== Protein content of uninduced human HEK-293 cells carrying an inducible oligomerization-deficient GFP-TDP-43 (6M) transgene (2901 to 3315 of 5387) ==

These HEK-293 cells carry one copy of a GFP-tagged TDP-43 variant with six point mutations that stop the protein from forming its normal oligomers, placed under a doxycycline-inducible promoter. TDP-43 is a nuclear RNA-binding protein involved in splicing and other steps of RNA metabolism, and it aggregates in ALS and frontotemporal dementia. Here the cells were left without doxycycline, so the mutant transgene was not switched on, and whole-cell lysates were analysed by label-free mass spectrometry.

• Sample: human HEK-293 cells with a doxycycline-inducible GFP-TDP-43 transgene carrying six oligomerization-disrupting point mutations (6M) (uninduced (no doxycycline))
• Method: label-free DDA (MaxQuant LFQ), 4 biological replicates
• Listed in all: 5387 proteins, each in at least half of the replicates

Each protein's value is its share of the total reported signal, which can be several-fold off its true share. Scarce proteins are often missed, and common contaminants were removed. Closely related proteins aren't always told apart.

2901. CNOT9 [Q92600]  27 ppm
2902. PTPRF [P10586]  27 ppm
2903. POM121C [A8CG34]  27 ppm
2904. MIER1 [Q8N108]  27 ppm
2905. GBA1 [P04062]  27 ppm
2906. DCAF13 [Q9NV06]  27 ppm
2907. RBM19 [Q9Y4C8]  26 ppm
2908. AACS [Q86V21]  26 ppm
2909. SPDL1 [Q96EA4]  26 ppm
2910. SCPEP1 [Q9HB40]  26 ppm
2911. ROCK1 [Q13464]  26 ppm
2912. URB2 [Q14146]  26 ppm
2913. TNKS1BP1 [Q9C0C2]  26 ppm
2914. STAU2 [Q9NUL3]  26 ppm
2915. SPIN1 [Q9Y657]  26 ppm
2916. THOC7 [Q6I9Y2]  26 ppm
2917. PHF3 [Q92576]  26 ppm
2918. TAF10 [Q12962]  26 ppm
2919. NSUN5 [Q96P11]  26 ppm
2920. STT3B [Q8TCJ2]  26 ppm
2921. CELF1 [Q92879]  26 ppm
2922. POLR1G [O15446]  26 ppm
2923. MPP7 [Q5T2T1]  26 ppm
2924. RFC3 [P40938]  26 ppm
2925. NFXL1 [Q6ZNB6]  26 ppm
2926. PPM1F [P49593]  26 ppm
2927. CDKN2C [P42773]  26 ppm
2928. SMG8 [Q8ND04]  26 ppm
2929. TRIAP1 [O43715]  26 ppm
2930. RIOX1 [Q9H6W3]  26 ppm
2931. ARHGEF12 [Q9NZN5]  26 ppm
2932. RB1 [P06400]  26 ppm
2933. CTSC [P53634]  26 ppm
2934. DHX33 [Q9H6R0]  26 ppm
2935. IWS1 [Q96ST2]  26 ppm
2936. FAM91A1 [Q658Y4]  26 ppm
2937. OBSL1 [O75147]  26 ppm
2938. ZC3HC1 [Q86WB0]  26 ppm
2939. SMAP1 [Q8IYB5]  26 ppm
2940. KIF3A [Q9Y496]  26 ppm
2941. CIZ1 [Q9ULV3]  26 ppm
2942. TOLLIP [Q9H0E2]  26 ppm
2943. SDF2L1 [Q9HCN8]  26 ppm
2944. ARFGEF2 [Q9Y6D5]  26 ppm
2945. NT5C3B [Q969T7]  26 ppm
2946. ANXA3 [P12429]  26 ppm
2947. LEMD2 [Q8NC56]  26 ppm
2948. TACO1 [Q9BSH4]  26 ppm
2949. ANAPC2 [Q9UJX6]  26 ppm
2950. TRNT1 [Q96Q11]  26 ppm
2951. LIMD1 [Q9UGP4]  26 ppm
2952. RAP2C [Q9Y3L5]  25 ppm
2953. MED17 [Q9NVC6]  25 ppm
2954. STX5 [Q13190]  25 ppm
2955. TAB1 [Q15750]  25 ppm
2956. DUS2 [Q9NX74]  25 ppm
2957. SYPL1 [Q16563]  25 ppm
2958. SMAD5/SMAD1 [Q99717]  25 ppm
2959. PXN [P49023]  25 ppm
2960. GADD45GIP1 [Q8TAE8]  25 ppm
2961. MMTAG2 [Q9BU76]  25 ppm
2962. CRYZL1 [O95825]  25 ppm
2963. SNTB2 [Q13425]  25 ppm
2964. PSMG2 [Q969U7]  25 ppm
2965. TRAPPC8 [Q9Y2L5]  25 ppm
2966. HEBP1 [Q9NRV9]  25 ppm
2967. MTMR6 [Q9Y217]  25 ppm
2968. SSU72 [Q9NP77]  25 ppm
2969. PCID2 [Q5JVF3]  25 ppm
2970. COG7 [P83436]  25 ppm
2971. PSMG1 [O95456]  25 ppm
2972. USP19 [O94966]  25 ppm
2973. STEEP1 [Q9H5V9]  25 ppm
2974. CDK7 [P50613]  25 ppm
2975. RTCA [O00442]  25 ppm
2976. CACNA2D1 [P54289]  25 ppm
2977. CCNK [O75909]  25 ppm
2978. FLOT1 [O75955]  25 ppm
2979. OTUD5 [Q96G74]  25 ppm
2980. PIGT [Q969N2]  25 ppm
2981. UBQLN2 [Q9UHD9]  25 ppm
2982. SMARCAD1 [Q9H4L7]  25 ppm
2983. SEC61A1 [P61619]  25 ppm
2984. SIGMAR1 [Q99720]  25 ppm
2985. HOOK3 [Q86VS8]  25 ppm
2986. ALDH5A1 [P51649]  25 ppm
2987. BRI3BP [Q8WY22]  25 ppm
2988. GYS1 [P13807]  25 ppm
2989. ZMYND8 [Q9ULU4]  25 ppm
2990. TACC1 [O75410]  25 ppm
2991. MON2 [Q7Z3U7]  25 ppm
2992. MRPL30 [Q8TCC3]  25 ppm, seen in 3 of 4
2993. UBE4A [Q14139]  25 ppm
2994. MSI1 [O43347]  25 ppm
2995. TSN [Q15631]  25 ppm
2996. ECD [O95905]  25 ppm
2997. EPCAM [P16422]  25 ppm
2998. WDR11 [Q9BZH6]  25 ppm
2999. POLR3C [Q9BUI4]  25 ppm
3000. CNPY3 [Q9BT09]  25 ppm
3001. C11orf54 [Q9H0W9]  25 ppm
3002. NR3C1 [P04150]  25 ppm
3003. GCLC [P48506]  25 ppm
3004. ATRX [P46100]  25 ppm
3005. ACTR10 [Q9NZ32]  25 ppm
3006. TNPO2 [O14787]  25 ppm
3007. PTK2 [Q05397]  25 ppm
3008. SCD [O00767]  25 ppm
3009. GGH [Q92820]  24 ppm
3010. SLC35A4 [L0R6Q1]  24 ppm
3011. SMAD4 [Q13485]  24 ppm
3012. TTC5 [Q8N0Z6]  24 ppm
3013. RINT1 [Q6NUQ1]  24 ppm
3014. MTR [Q99707]  24 ppm
3015. BAZ2A [Q9UIF9]  24 ppm
3016. WRAP53 [Q9BUR4]  24 ppm
3017. CNOT2 [Q9NZN8]  24 ppm
3018. CPSF4 [O95639]  24 ppm
3019. PDIA5 [Q14554]  24 ppm
3020. MRPL55 [Q7Z7F7]  24 ppm
3021. NELFE [P18615]  24 ppm
3022. SETD7 [Q8WTS6]  24 ppm
3023. ALDH6A1 [Q02252]  24 ppm
3024. MAPK3 [P27361]  24 ppm
3025. PNO1 [Q9NRX1]  24 ppm
3026. MRPS21 [P82921]  24 ppm
3027. GGA1 [Q9UJY5]  24 ppm
3028. KTI12 [Q96EK9]  24 ppm
3029. CRMP1 [Q14194]  24 ppm
3030. AIF1L [Q9BQI0]  24 ppm
3031. ZMAT2 [Q96NC0]  24 ppm
3032. GCDH [Q92947]  24 ppm
3033. MOSPD2 [Q8NHP6]  24 ppm
3034. BAX [Q07812]  24 ppm
3035. HDGFL3 [Q9Y3E1]  24 ppm
3036. RIOK2 [Q9BVS4]  24 ppm
3037. SETD2 [Q9BYW2]  24 ppm
3038. MED4 [Q9NPJ6]  24 ppm
3039. OCRL [Q01968]  24 ppm
3040. CDK5 [Q00535]  24 ppm
3041. AFF4 [Q9UHB7]  24 ppm
3042. AGO2 [Q9UKV8]  24 ppm
3043. FAHD1 [Q6P587]  24 ppm
3044. TUBGCP4 [Q9UGJ1]  24 ppm
3045. MRPS14 [O60783]  24 ppm
3046. GAK [O14976]  24 ppm
3047. WRNIP1 [Q96S55]  24 ppm
3048. EDRF1 [Q3B7T1]  24 ppm
3049. BRD7 [Q9NPI1]  24 ppm
3050. CWC15 [Q9P013]  24 ppm
3051. CUTC [Q9NTM9]  24 ppm
3052. METTL13 [Q8N6R0]  24 ppm
3053. EXOSC9 [Q06265]  23 ppm
3054. PRKCI [P41743]  23 ppm
3055. MRGBP [Q9NV56]  23 ppm
3056. ZNF281 [Q9Y2X9]  23 ppm
3057. EPS8 [Q12929]  23 ppm
3058. WDR33 [Q9C0J8]  23 ppm
3059. ERBIN [Q96RT1]  23 ppm
3060. FRG1 [Q14331]  23 ppm
3061. PPHLN1 [Q8NEY8]  23 ppm
3062. GATB [O75879]  23 ppm
3063. CLU [P10909]  23 ppm
3064. XPNPEP3 [Q9NQH7]  23 ppm, seen in 3 of 4
3065. PRKCA [P17252]  23 ppm
3066. ATP1A3 [P13637]  23 ppm
3067. PIBF1 [Q8WXW3]  23 ppm
3068. ERCC4 [Q92889]  23 ppm
3069. SRFBP1 [Q8NEF9]  23 ppm
3070. MRPL21 [Q7Z2W9]  23 ppm
3071. COQ8A [Q8NI60]  23 ppm
3072. ASB6 [Q9NWX5]  23 ppm
3073. HSCB [Q8IWL3]  23 ppm
3074. CENPE [Q02224]  23 ppm
3075. TTC33 [Q6PID6]  23 ppm
3076. ILK [Q13418]  23 ppm
3077. CASP3 [P42574]  23 ppm
3078. DRAP1 [Q14919]  23 ppm
3079. PCYOX1 [Q9UHG3]  23 ppm
3080. KMT2D [O14686]  23 ppm
3081. MRPS28 [Q9Y2Q9]  23 ppm
3082. WDR62 [O43379]  23 ppm
3083. SOAT1 [P35610]  23 ppm
3084. TCF20 [Q9UGU0]  23 ppm
3085. ABCB1 [P08183]  23 ppm
3086. CYB5R1 [Q9UHQ9]  23 ppm
3087. SLIT2 [O94813]  23 ppm
3088. MPDZ [O75970]  23 ppm
3089. ZFAND1 [Q8TCF1]  23 ppm
3090. NUDT15 [Q9NV35]  23 ppm
3091. PEX5 [P50542]  23 ppm
3092. PPCDC [Q96CD2]  23 ppm
3093. SLC25A19 [Q9HC21]  23 ppm
3094. SIRT2 [Q8IXJ6]  23 ppm
3095. PTPN23 [Q9H3S7]  23 ppm
3096. PAK1IP1 [Q9NWT1]  23 ppm
3097. KIF21A [Q7Z4S6]  23 ppm
3098. CIAO1 [O76071]  23 ppm
3099. NEDD1 [Q8NHV4]  23 ppm
3100. SAMD4B [Q5PRF9]  23 ppm
3101. POLR2D [O15514]  23 ppm
3102. PIP4K2B [P78356]  23 ppm
3103. DUS3L [Q96G46]  23 ppm
3104. ABHD10 [Q9NUJ1]  23 ppm
3105. KIF14 [Q15058]  23 ppm
3106. BET1 [O15155]  23 ppm
3107. PPP4C [P60510]  23 ppm
3108. ERGIC3 [Q9Y282]  23 ppm
3109. WDR48 [Q8TAF3]  23 ppm
3110. ZNF703 [Q9H7S9]  23 ppm
3111. MYD88 [Q99836]  23 ppm
3112. ERCC6L [Q2NKX8]  23 ppm
3113. DPYSL4 [O14531]  22 ppm
3114. RNASET2 [O00584]  22 ppm
3115. PHF14 [O94880]  22 ppm
3116. TRA2A [Q13595]  22 ppm
3117. ATP6V1G1 [O75348]  22 ppm
3118. PALS1 [Q8N3R9]  22 ppm
3119. ATL2 [Q8NHH9]  22 ppm
3120. ISCU [Q9H1K1]  22 ppm
3121. PHF10 [Q8WUB8]  22 ppm
3122. ABHD14B [Q96IU4]  22 ppm
3123. TSPYL1 [Q9H0U9]  22 ppm
3124. FHOD1 [Q9Y613]  22 ppm
3125. POLR3B [Q9NW08]  22 ppm
3126. DVL2 [O14641]  22 ppm
3127. TERF2 [Q15554]  22 ppm
3128. RNF13 [O43567]  22 ppm, seen in 3 of 4
3129. WARS2 [Q9UGM6]  22 ppm
3130. CDC20 [Q12834]  22 ppm
3131. ARG2 [P78540]  22 ppm
3132. ATP6V0A1 [Q93050]  22 ppm
3133. PRAF2 [O60831]  22 ppm
3134. ITSN1 [Q15811]  22 ppm
3135. PFDN4 [Q9NQP4]  22 ppm
3136. TRIM24 [O15164]  22 ppm
3137. MAP4K5 [Q9Y4K4]  22 ppm
3138. THEM6 [Q8WUY1]  22 ppm
3139. IMP3 [Q9NV31]  22 ppm
3140. ABHD12 [Q8N2K0]  22 ppm
3141. EEFSEC [P57772]  22 ppm
3142. CEP85 [Q6P2H3]  22 ppm
3143. TMED7 [Q9Y3B3]  22 ppm
3144. TUBB3 [Q13509]  22 ppm
3145. CDKN2AIPNL [Q96HQ2]  22 ppm
3146. NDUFA7 [O95182]  22 ppm
3147. BABAM1 [Q9NWV8]  22 ppm
3148. THTPA [Q9BU02]  22 ppm
3149. NF1 [P21359]  22 ppm
3150. CDKAL1 [Q5VV42]  22 ppm
3151. DDX31 [Q9H8H2]  22 ppm
3152. PGRMC2 [O15173]  22 ppm
3153. CIT [O14578]  22 ppm
3154. SLC2A1 [P11166]  22 ppm
3155. CCDC85C [A6NKD9]  22 ppm
3156. ADRM1 [Q16186]  22 ppm
3157. EIF4ENIF1 [Q9NRA8]  22 ppm
3158. GTF2E2 [P29084]  22 ppm
3159. OTUD4 [Q01804]  22 ppm
3160. GYG1 [P46976]  22 ppm
3161. TIGAR [Q9NQ88]  22 ppm
3162. GALNT7 [Q86SF2]  22 ppm
3163. RELCH [Q9P260]  22 ppm
3164. VAC14 [Q08AM6]  22 ppm
3165. CHEK1 [O14757]  22 ppm
3166. SBNO1 [A3KN83]  22 ppm
3167. EAPP [Q56P03]  22 ppm
3168. TM9SF2 [Q99805]  22 ppm
3169. MAP1S [Q66K74]  22 ppm
3170. MYO1E [Q12965]  22 ppm
3171. MOCS3 [O95396]  22 ppm
3172. MIS18A [Q9NYP9]  22 ppm
3173. CCDC93 [Q567U6]  22 ppm
3174. MAPK14 [Q16539]  22 ppm
3175. NT5DC2 [Q9H857]  21 ppm
3176. PPIL2 [Q13356]  21 ppm
3177. C1orf122 [Q6ZSJ8]  21 ppm, seen in 3 of 4
3178. HTATIP2 [Q9BUP3]  21 ppm
3179. TAOK1 [Q7L7X3]  21 ppm
3180. CTSL [P07711]  21 ppm
3181. OXR1 [Q8N573]  21 ppm
3182. ZC3H4 [Q9UPT8]  21 ppm
3183. OSTF1 [Q92882]  21 ppm
3184. FAM111B [Q6SJ93]  21 ppm
3185. CARMIL2 [Q6F5E8]  21 ppm
3186. PCCA [P05165]  21 ppm
3187. RAPGEF1 [Q13905]  21 ppm, seen in 2 of 4
3188. METTL1 [Q9UBP6]  21 ppm
3189. NIT1 [Q86X76]  21 ppm
3190. NDUFA12 [Q9UI09]  21 ppm
3191. POU2F1 [P14859]  21 ppm
3192. BABAM2 [Q9NXR7]  21 ppm, seen in 3 of 4
3193. DDX28 [Q9NUL7]  21 ppm
3194. ERO1B [Q86YB8]  21 ppm
3195. MORF4L1 [Q9UBU8]  21 ppm
3196. ZNF143 [P52747]  21 ppm
3197. MORC2 [Q9Y6X9]  21 ppm
3198. EP300 [Q09472]  21 ppm
3199. HLTF [Q14527]  21 ppm
3200. SUN1 [O94901]  21 ppm
3201. SMAD2/SMAD3 [Q15796]  21 ppm
3202. COG2 [Q14746]  21 ppm
3203. EXOC1 [Q9NV70]  21 ppm
3204. SEC24B [O95487]  21 ppm
3205. C1orf50 [Q9BV19]  21 ppm
3206. ACBD5 [Q5T8D3]  21 ppm
3207. HSBP1 [O75506]  21 ppm
3208. CCNT1 [O60563]  21 ppm
3209. MT-ATP8 [P03928]  21 ppm
3210. KMT2A [Q03164]  21 ppm
3211. NCBP2 [P52298]  21 ppm
3212. PTPRG [P23470]  21 ppm
3213. DPM3 [Q9P2X0]  21 ppm
3214. MRPS25 [P82663]  21 ppm
3215. MED10 [Q9BTT4]  21 ppm
3216. MRPL57 [Q9BQC6]  21 ppm, seen in 3 of 4
3217. CUSTOS [Q96C57]  21 ppm
3218. QNG1 [Q5T6V5]  21 ppm
3219. HIP1R [O75146]  21 ppm
3220. MRPS33 [Q9Y291]  21 ppm
3221. HOMER1 [Q86YM7]  21 ppm
3222. MED14 [O60244]  21 ppm
3223. KAT7 [O95251]  21 ppm
3224. DHX40 [Q8IX18]  21 ppm
3225. TXNL4A [P83876]  21 ppm
3226. PTER [Q96BW5]  21 ppm
3227. DNM1 [Q05193]  21 ppm
3228. EFNB2 [P52799]  21 ppm
3229. ETFDH [Q16134]  21 ppm
3230. GOLM2 [Q6P4E1]  21 ppm
3231. GDPD1 [Q8N9F7]  21 ppm
3232. HIKESHI [Q53FT3]  21 ppm
3233. GINS1 [Q14691]  21 ppm
3234. MRPS11 [P82912]  21 ppm
3235. PIK3R4 [Q99570]  21 ppm
3236. ANKRD35 [Q8N283]  21 ppm, seen in 2 of 4
3237. ACTR1B [P42025]  21 ppm
3238. MRPL28 [Q13084]  20 ppm
3239. SPC25 [Q9HBM1]  20 ppm
3240. ZNF384 [Q8TF68]  20 ppm, seen in 3 of 4
3241. PDLIM7 [Q9NR12]  20 ppm
3242. EXOC6 [Q8TAG9]  20 ppm
3243. COG4 [Q9H9E3]  20 ppm
3244. MGME1 [Q9BQP7]  20 ppm
3245. RRP15 [Q9Y3B9]  20 ppm
3246. EXOSC3 [Q9NQT5]  20 ppm
3247. C9orf78 [Q9NZ63]  20 ppm
3248. UACA [Q9BZF9]  20 ppm
3249. TBC1D10B [Q4KMP7]  20 ppm
3250. EXOC3 [O60645]  20 ppm
3251. GID8 [Q9NWU2]  20 ppm
3252. RABGAP1 [Q9Y3P9]  20 ppm
3253. DCAF1 [Q9Y4B6]  20 ppm
3254. GMEB2 [Q9UKD1]  20 ppm
3255. PHKB [Q93100]  20 ppm
3256. ASPSCR1 [Q9BZE9]  20 ppm
3257. GON7 [Q9BXV9]  20 ppm
3258. MAP7D1 [Q3KQU3]  20 ppm
3259. POLR3E [Q9NVU0]  20 ppm
3260. SORT1 [Q99523]  20 ppm
3261. CNOT10 [Q9H9A5]  20 ppm
3262. ZBTB33 [Q86T24]  20 ppm
3263. SH3BGRL3 [Q9H299]  20 ppm, seen in 3 of 4
3264. C19orf47 [Q8N9M1]  20 ppm
3265. ISG20L2 [Q9H9L3]  20 ppm
3266. LPCAT1 [Q8NF37]  20 ppm
3267. TTF2 [Q9UNY4]  20 ppm
3268. CETN2 [P41208]  20 ppm, seen in 3 of 4
3269. SP1 [P08047]  20 ppm
3270. FOXK2 [Q01167]  20 ppm
3271. SFXN2 [Q96NB2]  20 ppm
3272. GCA [P28676]  20 ppm
3273. ZC3H7B [Q9UGR2]  20 ppm
3274. TMEM209 [Q96SK2]  20 ppm
3275. PRPF38B [Q5VTL8]  20 ppm
3276. SLC38A2 [Q96QD8]  20 ppm, seen in 3 of 4
3277. SLC27A2 [O14975]  20 ppm
3278. SELENBP1 [Q13228]  20 ppm
3279. PDK1 [Q15118]  20 ppm
3280. SCML1 [Q9UN30]  20 ppm
3281. PHAF1 [Q9BSU1]  20 ppm, seen in 3 of 4
3282. CDC45 [O75419]  20 ppm
3283. GSK3B [P49841]  20 ppm
3284. APOOL [Q6UXV4]  20 ppm
3285. TELO2 [Q9Y4R8]  20 ppm
3286. IPO13 [O94829]  20 ppm
3287. RECQL5 [O94762]  20 ppm
3288. THG1L [Q9NWX6]  20 ppm
3289. SAAL1 [Q96ER3]  20 ppm
3290. ZEB1 [P37275]  20 ppm
3291. XRCC4 [Q13426]  20 ppm
3292. CENPH [Q9H3R5]  20 ppm
3293. ANK3 [Q12955]  20 ppm
3294. CEP192 [Q8TEP8]  20 ppm
3295. PPCS [Q9HAB8]  20 ppm
3296. MRM3 [Q9HC36]  20 ppm
3297. PFN2 [P35080]  20 ppm
3298. SATB1 [Q01826]  20 ppm
3299. TDP1 [Q9NUW8]  20 ppm
3300. ARL8A [Q96BM9]  20 ppm
3301. RP2 [O75695]  20 ppm
3302. CAMSAP1 [Q5T5Y3]  20 ppm
3303. NOM1 [Q5C9Z4]  20 ppm
3304. MYL6B [P14649]  20 ppm
3305. BRD8 [Q9H0E9]  20 ppm
3306. THOC6 [Q86W42]  20 ppm
3307. SRP19 [P09132]  20 ppm
3308. EXOSC5 [Q9NQT4]  20 ppm
3309. AKT2 [P31751]  20 ppm
3310. GAMT [Q14353]  20 ppm
3311. IDH3G [P51553]  20 ppm
3312. ABCB7 [O75027]  20 ppm
3313. RSRC1 [Q96IZ7]  20 ppm
3314. SETDB1 [Q15047]  20 ppm
3315. UQCC1 [Q9NVA1]  19 ppm